**pxpA 5-oxoprolinase subunit A, Escherichia coli**

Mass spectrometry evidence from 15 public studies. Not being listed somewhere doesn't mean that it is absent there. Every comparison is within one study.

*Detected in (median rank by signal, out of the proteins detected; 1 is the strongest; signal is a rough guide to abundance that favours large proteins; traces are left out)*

- cultured cells  rank 1400 of 2300 (9 studies, middle half 1200 to 1700)
- biofilm  rank 1600 of 2400 (1 study)
- biofilm (Proteus mirabilis with Escherichia coli)  rank 3400 of 5300 (1 study)
- biofilm (Proteus mirabilis with Escherichia coli with Enterococcus faecalis)  rank 3800 of 5700 (1 study)

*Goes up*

- lon E240K suppressor vs rnpA49 parent, both at 30 C — Escherichia coli K-12 MG1655 cultures — 1.6-fold (n=2)
- lon E240K suppressor vs rnpA49 parent, both at 40 C — Escherichia coli K-12 MG1655 cultures — 1.5-fold (n=2)
- stationary phase (22 h) vs exponential phase (3 h) — Escherichia coli BLR(DE3) cells grown in Luria Bertani broth — 9.5-fold (n=5)

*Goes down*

- hfq deletion vs wild type — Escherichia coli K-12 MG1655 cells grown in Gutnick minimal medium and nitrogen-starved for 24 h — 2.3-fold (n=3)
- glucose plus casamino acids vs glucose only, strain LY177 — Escherichia coli cells grown in M9 minimal medium — 1.8-fold (n=3)